# Rattus norvegicus Nup153 (Nuclear pore complex protein Nup153)

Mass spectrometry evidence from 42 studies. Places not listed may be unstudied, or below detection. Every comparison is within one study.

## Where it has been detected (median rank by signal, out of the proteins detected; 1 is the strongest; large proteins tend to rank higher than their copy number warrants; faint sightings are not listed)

heart primordium [no. 540 of 7200 (1 study)]
primitive heart tube [no. 820 of 7100 (1 study)]
R28 cells [no. 650 of 4200 (1 study)]
atrial cardiomyocytes [no. 690 of 4400 (1 study)]
cultured neuronal cells [no. 930 of 6300 (1 study)]
thymus [no. 1000 of 3800 (1 study)]
Sertoli cells [no. 1100 of 4400 (1 study)]
spermatocytes [no. 1300 of 4300 (1 study)]
bone marrow mesenchymal stromal cells [no. 1700 of 7300 (1 study)]
INS-1 832/13 cells [no. 1200 of 3200 (1 study)]
INS-1 cells [no. 1500 of 5000 (1 study)]
cardiomyocytes [no. 1500 of 4700 (2 studies, 1000 to 1900)]
INS-1E cells [no. 1700 of 6300 (2 studies, 900 to 2600)]
spermatids [no. 1500 of 4200 (1 study)]
astrocytes [no. 1400 of 3700 (1 study)]
neurointermediate lobe of pituitary [no. 2100 of 7400 (2 studies, 1600 to 2700)]
skeletal muscle [no. 1700 of 3400 (1 study)]
RCS cells [no. 1800 of 3400 (1 study)]
NR8383 cells [no. 2500 of 6000 (1 study)]
spleen [no. 1700 of 2600 (1 study)]
heart [no. 2500 of 5500 (4 studies, 900 to 4100)]
kidney [no. 3000 of 7300 (3 studies, 2500 to 3900)]
lateral septum [no. 2200 of 3800 (1 study)]
PC12 cells [no. 2200 of 3700 (2 studies, 1900 to 2500)]
testis [no. 2900 of 5600 (1 study)]
frontal cortex [no. 3300 of 6700 (1 study)]
lung [no. 3600 of 7600 (2 studies, 2600 to 4600)]
spinal cord [no. 3200 of 6000 (2 studies, 2600 to 3900)]
liver [no. 3200 of 5600 (2 studies, 2700 to 3700)]
right atrium [no. 3300 of 5700 (1 study)]
left atrium [no. 3300 of 5600 (1 study)]
submandibular gland [no. 3100 of 4700 (1 study)]
cerebellum molecular layer [no. 3300 of 5100 (1 study)]
glomerulus [no. 3800 of 6200 (1 study)]
right ventricle [no. 3500 of 5300 (1 study)]
left ventricle [no. 3600 of 5400 (1 study)]
hippocampus [no. 4600 of 8000 (3 studies, 3900 to 5500)]
kidney tubules [no. 3900 of 5900 (1 study)]

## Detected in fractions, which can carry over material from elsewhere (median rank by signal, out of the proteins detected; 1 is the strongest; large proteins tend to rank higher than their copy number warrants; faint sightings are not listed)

L6 myoblasts, membranes [no. 320 of 6200 (1 study)]
INS-1E cells, nucleus [no. 420 of 9300 (1 study)]

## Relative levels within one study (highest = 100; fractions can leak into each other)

skeletal muscle 100, lung 59, testis 55, kidney 47
fractions of INS-1E cells: nucleus 100, whole 7, membranes 3, cytoplasm 1

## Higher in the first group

3D spheroid culture vs 2D monolayer culture — primary cells from DMBA-induced mammary tumours of female Wistar rats, expanded in culture — 1.7x (n=5)

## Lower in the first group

1 day of differentiation vs undifferentiated myoblasts — membrane-enriched fraction of rat L6 myoblast cell line differentiated into myotubes — 1.3x (n=3)
3 days of differentiation vs undifferentiated myoblasts — membrane-enriched fraction of rat L6 myoblast cell line differentiated into myotubes — 1.7x (n=3)
7-day myotubes vs undifferentiated myoblasts — membrane-enriched fraction of rat L6 myoblast cell line differentiated into myotubes — 1.8x (n=3)

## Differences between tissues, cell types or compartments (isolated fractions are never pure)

cytoplasm vs total lysate — Rattus norvegicus INS-1E cells — 9.5x lower (n=3)
membrane fraction vs total lysate — Rattus norvegicus INS-1E cells — 3.1x lower (n=3)
nucleus vs total lysate — Rattus norvegicus INS-1E cells — 14x higher (n=3)
leg muscle vs kidney — Rattus norvegicus — 2.3x higher (n=4)